# PE 18:1

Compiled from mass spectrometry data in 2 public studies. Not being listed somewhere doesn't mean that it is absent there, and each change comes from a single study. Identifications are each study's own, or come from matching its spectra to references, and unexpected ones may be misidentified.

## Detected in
blood plasma (Homo sapiens): 1 study
dorsal root ganglion (Mus musculus): 1 study
sciatic nerve (Mus musculus): 1 study
blood plasma (Mus musculus): 1 study

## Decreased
human blood plasma | pancreatic cancer vs healthy | 1.6× (n=104)
dorsal root ganglia of male C57BL/6 mice | high-fat diet vs control diet, at 16 weeks | 1.5× (n=10)